# Human SH-SY5Y neuroblastoma cells after six days of retinoic acid in 10% serum versus undifferentiated cells (1 to 273 of 2188)

SH-SY5Y neuroblastoma cells were treated with all-trans retinoic acid for six days in medium with 10% fetal bovine serum and compared with undifferentiated cells in the same serum level. Retinoic acid acts through nuclear receptors to stop proliferation and induce neuron-like features such as neurite outgrowth. SH-SY5Y cultures contain both neuroblast-like and Schwann-like cells, whose proportions can shift during treatment.

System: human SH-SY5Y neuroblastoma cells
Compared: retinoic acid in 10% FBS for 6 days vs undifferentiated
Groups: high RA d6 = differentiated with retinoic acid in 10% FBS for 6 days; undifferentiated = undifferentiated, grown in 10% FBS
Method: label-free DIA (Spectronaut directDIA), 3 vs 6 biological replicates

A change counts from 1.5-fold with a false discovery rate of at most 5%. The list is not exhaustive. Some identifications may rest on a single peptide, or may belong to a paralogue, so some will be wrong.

Of 5766 proteins compared, 1303 were higher and 885 lower in “high RA d6” than in “undifferentiated”.

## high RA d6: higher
NCAM2 [O15394]: 29-fold; CHGB [P05060]: 20-fold; MFSD10 [Q14728]: 16-fold; CTSH [P09668]: 14-fold; VIP [P01282]: 12-fold; SCG2 [P13521]: 11-fold; GDF10 [P55107]: 11-fold; MYADM [Q96S97]: 11-fold; CRABP2 [P29373]: 11-fold; SYT7 [O43581]: 10-fold; NPTX2 [P47972]: 10-fold; MDK [P21741]: 9.7-fold; CRISPLD1 [Q9H336]: 9.7-fold; ADAMTS9 [Q9P2N4]: 9.6-fold; GAL [P22466]: 9.5-fold; CEND1 [Q8N111]: 9.3-fold; RET [P07949]: 9.2-fold; UQCR10 [Q9UDW1]: 9.1-fold; NR2F1 [P10589]: 9-fold; ITGA1 [P56199]: 8.8-fold; PRSS12 [P56730]: 8.6-fold; ITGA4 [P13612]: 8.5-fold; NDUFA9 [Q16795]: 8.5-fold; MPPED2 [Q15777]: 8.4-fold; IGF2 [P01344]: 8.1-fold.
ECEL1 [O95672]: 7.8-fold; PLGRKT [Q9HBL7]: 7.8-fold; TPST1 [O60507]: 7.8-fold; GALNT6 [Q8NCL4]: 7.7-fold; GNG8 [Q9UK08]: 7.5-fold; GNG2 [P59768]: 7.2-fold; VGF [O15240]: 7.2-fold; ITGB5 [P18084]: 7.2-fold; CLU [P10909]: 7-fold; EMILIN1 [Q9Y6C2]: 6.9-fold; CDS2 [O95674]: 6.9-fold; RAB27A [P51159]: 6.9-fold; ATP5MJ [P56378]: 6.8-fold; CCDC83 [Q8IWF9]: 6.6-fold; PEX3 [P56589]: 6.5-fold; DHRS7 [Q9Y394]: 6.2-fold; ABCB8 [Q9NUT2]: 6.2-fold; GATM [P50440]: 6.1-fold; SCG5 [P05408]: 6-fold; MPC2 [O95563]: 6-fold; CALCB [P10092]: 6-fold; XYLT1 [Q86Y38]: 6-fold; SPCS2 [Q15005]: 6-fold; COX8A [P10176]: 6-fold; ARMCX2 [Q7L311]: 6-fold.
EXTL3 [O43909]: 5.9-fold; ATP7A [Q04656]: 5.9-fold; TMX4 [Q9H1E5]: 5.8-fold; OSBPL8 [Q9BZF1]: 5.8-fold; RETREG2 [Q8NC44]: 5.8-fold; MGAT5 [Q09328]: 5.7-fold; SLC18A1 [P54219]: 5.6-fold; AGPAT1 [Q99943]: 5.6-fold; TGM2 [P21980]: 5.6-fold; CNTNAP5 [Q8WYK1]: 5.5-fold; PIGK [Q92643]: 5.5-fold; SLC27A3 [Q5K4L6]: 5.4-fold; B4GALT4 [O60513]: 5.4-fold; LAMA5 [O15230]: 5.4-fold; UQCRQ [O14949]: 5.3-fold; CDIPT [O14735]: 5.2-fold; TMEM126A [Q9H061]: 5.2-fold; TMEM65 [Q6PI78]: 5.2-fold; ACTG1 [K7EM38]: 5.2-fold; CNNM2 [Q9H8M5]: 5.2-fold; B4GALNT1 [Q00973]: 5.2-fold; APOL2 [Q9BQE5]: 5.2-fold; CTBS [Q01459]: 5.1-fold; CLN6 [Q9NWW5]: 5.1-fold; LPCAT2 [Q7L5N7]: 5.1-fold.
MPV17 [P39210]: 5.1-fold; B4GALT7 [Q9UBV7]: 5-fold; ACADS [P16219]: 4.9-fold; MRPL52 [Q86TS9]: 4.9-fold; NAGA [P17050]: 4.9-fold; TMEM205 [Q6UW68]: 4.9-fold; SLC25A40 [Q8TBP6]: 4.9-fold; SEC61G [P60059]: 4.9-fold; ANPEP [P15144]: 4.9-fold; PGS1 [Q32NB8]: 4.9-fold; CD276 [Q5ZPR3]: 4.9-fold; SMIM12 [Q96EX1]: 4.9-fold; CACNA2D2 [Q9NY47]: 4.8-fold; PCOLCE [Q15113]: 4.8-fold; ACE [P12821]: 4.8-fold; DKK3 [Q9UBP4]: 4.8-fold; MKKS [Q9HB66]: 4.8-fold; MANBAL [Q9NQG1]: 4.8-fold; POMGNT1 [Q8WZA1]: 4.8-fold; JAGN1 [Q8N5M9]: 4.8-fold; ELAPOR2 [A8MWY0]: 4.8-fold; B4GAT1 [O43505]: 4.7-fold; RHBDD2 [Q6NTF9]: 4.6-fold; CAPN5 [O15484]: 4.6-fold; WFS1 [O76024]: 4.6-fold.
PXDN [Q92626]: 4.6-fold; DHRS1 [Q96LJ7]: 4.6-fold; PTPRE [P23469]: 4.6-fold; CD99 [P14209]: 4.5-fold; BCAP29 [Q9UHQ4]: 4.5-fold; PDGFRA [P16234]: 4.5-fold; CYB5R1 [Q9UHQ9]: 4.5-fold; SMIM1 [B2RUZ4]: 4.5-fold; HSD17B12 [Q53GQ0]: 4.5-fold; PBXIP1 [Q96AQ6]: 4.5-fold; IGFBP4 [P22692]: 4.5-fold; NDUFB6 [O95139]: 4.5-fold; SLC25A11 [Q02978]: 4.4-fold; CLMN [Q96JQ2]: 4.4-fold; SEC63 [Q9UGP8]: 4.4-fold; SOAT1 [P35610]: 4.4-fold; BRI3BP [Q8WY22]: 4.4-fold; ENDOD1 [O94919]: 4.4-fold; TMEM147 [Q9BVK8]: 4.4-fold; ERI1 [Q8IV48]: 4.4-fold; SLC4A8 [Q2Y0W8]: 4.3-fold; NID1 [P14543]: 4.3-fold; CPE [P16870]: 4.3-fold; MFAP2 [P55001]: 4.3-fold; RETREG3 [Q86VR2]: 4.3-fold.

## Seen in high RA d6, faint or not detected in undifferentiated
C18orf32 [Q8TCD1]: 3/3 replicates; TM7SF2 [O76062]: 3/3 replicates; GAS6 [Q14393]: 3/3 replicates; DKK2 [Q9UBU2]: 3/3 replicates; TAMM41 [Q96BW9]: 3/3 replicates; ACHE [P22303]: 3/3 replicates; EGFL7 [Q9UHF1]: 3/3 replicates; PHLDA3 [Q9Y5J5]: 3/3 replicates; SPP1 [P10451]: 3/3 replicates; MGP [P08493]: 3/3 replicates; BCORL1 [Q5H9F3]: 3/3 replicates; PLTP [P55058]: 3/3 replicates; SGIP1 [Q9BQI5]: 3/3 replicates; ETFRF1 [Q6IPR1]: 3/3 replicates; VRK3 [Q8IV63]: 3/3 replicates; PLSCR3 [Q9NRY6]: 3/3 replicates; FAM163A [Q96GL9]: 3/3 replicates; PROS1 [P07225]: 3/3 replicates; RNF170 [Q96K19]: 3/3 replicates; MFSD3 [Q96ES6]: 3/3 replicates; PGAM2 [P15259]: 3/3 replicates.
LGR5 [O75473]: 3/3 replicates; CADM3 [Q8N126]: 3/3 replicates; IL13RA2 [Q14627]: 3/3 replicates.

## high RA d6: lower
CENPK [Q9BS16]: 63-fold; TAGLN [Q01995]: 9.6-fold; S100A4 [P26447]: 9.2-fold; NOLC1 [Q14978]: 5.4-fold; SLX9 [Q9NSI2]: 5.3-fold; AP4B1 [Q9Y6B7]: 5.1-fold; ZC3H15 [Q8WU90]: 4.7-fold; DNAJC12 [Q9UKB3]: 4.7-fold; C3orf38 [Q5JPI3]: 4.6-fold; ANKZF1 [Q9H8Y5]: 4-fold; GTF2A1 [P52655]: 3.9-fold; DOHH [Q9BU89]: 3.9-fold; ARMC6 [Q6NXE6]: 3.9-fold; RRM1 [P23921]: 3.9-fold; RP9 [Q8TA86]: 3.8-fold; SUB1 [P53999]: 3.5-fold; GATA3 [P23771]: 3.5-fold; NOP53 [Q9NZM5]: 3.5-fold; KCTD12 [Q96CX2]: 3.5-fold; ASNS [P08243]: 3.5-fold; GYG1 [P46976]: 3.4-fold; S100A6 [P06703]: 3.4-fold; PHAX [Q9H814]: 3.4-fold; HMGB1 [P09429]: 3.3-fold; HMGCS1 [Q01581]: 3.3-fold; TMSB15A/TMSB15B [P0CG34]: 3.3-fold; SIX3/SIX6 [O95343]: 3.2-fold; GABPB1 [Q06547]: 3.2-fold.
METTL5 [Q9NRN9]: 3.2-fold; PRMT8 [Q9NR22]: 3.1-fold; DCAF16 [Q9NXF7]: 3.1-fold; METAP2 [P50579]: 3-fold; RPS6KB1 [P23443]: 3-fold; RNF114 [Q9Y508]: 3-fold; BCAT1 [P54687]: 3-fold; LTV1 [Q96GA3]: 3-fold; GTF2F1 [P35269]: 3-fold; UFC1 [Q9Y3C8]: 3-fold; TMA7 [Q9Y2S6]: 2.9-fold; ZRANB2 [O95218]: 2.9-fold; TYMS [P04818]: 2.9-fold; SKA3 [Q8IX90]: 2.9-fold; ISOC1 [Q96CN7]: 2.8-fold; NAF1 [Q96HR8]: 2.8-fold; CKS1B [P61024]: 2.8-fold; PRMT1 [Q99873]: 2.8-fold; LRRC58 [Q96CX6]: 2.8-fold; RPF2 [Q9H7B2]: 2.8-fold; UBTF [P17480]: 2.8-fold; NACA [E9PAV3]: 2.8-fold; OGFOD1 [Q8N543]: 2.8-fold; NOL7 [Q9UMY1]: 2.8-fold; RRP15 [Q9Y3B9]: 2.7-fold; ADISSP [Q9GZN8]: 2.7-fold; RTF1 [Q92541]: 2.7-fold; UBE2G1 [P62253]: 2.6-fold.
HMGB2 [P26583]: 2.6-fold; REXO4 [Q9GZR2]: 2.6-fold; C5orf22 [Q49AR2]: 2.6-fold; RBM34 [P42696]: 2.6-fold; SDC2 [P34741]: 2.6-fold; RPS24 [P62847]: 2.6-fold; VSNL1 [P62760]: 2.6-fold; GPATCH2 [Q9NW75]: 2.6-fold; PSME3 [P61289]: 2.6-fold; RNF181 [Q9P0P0]: 2.6-fold; PSAT1 [Q9Y617]: 2.6-fold; PHOX2B [Q99453]: 2.6-fold; TBC1D4 [O60343]: 2.6-fold; BRAT1 [Q6PJG6]: 2.5-fold; CCDC97 [Q96F63]: 2.5-fold; ELMO1 [Q92556]: 2.5-fold; UBE2E1 [P51965]: 2.5-fold; METTL2B [Q6P1Q9]: 2.5-fold; GPALPP1 [Q8IXQ4]: 2.5-fold; KCTD15 [Q96SI1]: 2.5-fold; RRP1B [Q14684]: 2.5-fold; KLHDC2 [Q9Y2U9]: 2.5-fold; LLPH [Q9BRT6]: 2.5-fold; COL15A1 [P39059]: 2.5-fold; HEBP2 [Q9Y5Z4]: 2.5-fold; CLNS1A [P54105]: 2.5-fold; RBM3 [P98179]: 2.5-fold; HIRIP3 [Q9BW71]: 2.5-fold.
PJA2 [O43164]: 2.4-fold; PDCD4 [Q53EL6]: 2.4-fold; MAT2A [P31153]: 2.4-fold; RAD51C [O43502]: 2.4-fold; PIN4 [Q9Y237]: 2.4-fold; PLPP3 [O14495]: 2.4-fold; CFDP1 [Q9UEE9]: 2.4-fold; FAM107B [Q9H098]: 2.4-fold; RSL1D1 [O76021]: 2.4-fold; EIF4EBP1 [Q13541]: 2.4-fold; ATXN7L3B [Q96GX2]: 2.4-fold; SETMAR [Q53H47]: 2.4-fold; ADI1 [Q9BV57]: 2.4-fold; HMGB3 [O15347]: 2.4-fold; SAAL1 [Q96ER3]: 2.4-fold; DNAAF5 [Q86Y56]: 2.4-fold; ARL6IP4 [Q66PJ3]: 2.3-fold; SMAP [O00193]: 2.3-fold; RRM2 [P31350]: 2.3-fold; SRM [P19623]: 2.3-fold; GPATCH4 [Q5T3I0]: 2.3-fold; NRDC [O43847]: 2.3-fold; PPID [Q08752]: 2.3-fold; N4BP1 [O75113]: 2.3-fold; PRAME [P78395]: 2.3-fold; NCAPH [Q15003]: 2.3-fold; PNP [P00491]: 2.3-fold; FAU [P62861]: 2.3-fold.
PRMT3 [O60678]: 2.3-fold; RCC2 [Q9P258]: 2.3-fold; MRTO4 [Q9UKD2]: 2.3-fold; GRB2 [P62993]: 2.3-fold; KEAP1 [Q14145]: 2.3-fold; RIOK1 [Q9BRS2]: 2.3-fold; TMSB10 [P63313]: 2.3-fold; FABP5 [Q01469]: 2.3-fold; MTHFR [P42898]: 2.3-fold; CDC45 [O75419]: 2.3-fold; NOB1 [Q9ULX3]: 2.3-fold; TIPIN [Q9BVW5]: 2.2-fold.

Higher levels are seen for neuroendocrine secretory proteins (chromogranin B, VIP, galanin), neural adhesion molecule NCAM2 and classic retinoic acid targets such as CRABP2 and RET. Proteins of DNA synthesis, ribosome biogenesis and chromosome segregation (RRM1, NOLC1, NOP53, CENPK) and the mesenchymal or S-type markers transgelin, S100A4 and S100A6 are lower, in line with cell cycle exit and possibly fewer S-type cells.